## Staphylococcus aureus lacR (Lactose phosphotransferase system repressor) [P0A0Q0]

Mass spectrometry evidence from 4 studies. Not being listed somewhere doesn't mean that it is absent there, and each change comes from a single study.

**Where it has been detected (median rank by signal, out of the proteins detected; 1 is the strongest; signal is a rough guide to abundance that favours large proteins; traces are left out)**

  cultured cells; rank 890 of 1500 (3 studies, 880 to 1000)

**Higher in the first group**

  A549 cell infection environment vs TSB medium, in ciprofloxacin-resistant Staphylococcus aureus (strain NCTC 8325 background): 3.1x (n=3)
  A549 cell infection environment vs TSB medium, in ciprofloxacin-sensitive Staphylococcus aureus (strain NCTC 8325 background): 1.8x (n=3)

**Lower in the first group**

  crizotinib (0.5x MIC, 2 h) vs untreated, in S. aureus Newman cultured in TSB: 1.7x (n=3)
  ciprofloxacin-resistant vs ciprofloxacin-sensitive strain, both in TSB medium, in ciprofloxacin-resistant Staphylococcus aureus (strain NCTC 8325 background) vs ciprofloxacin-sensitive Staphylococcus aureus (strain NCTC 8325 background): 1.7x (n=3)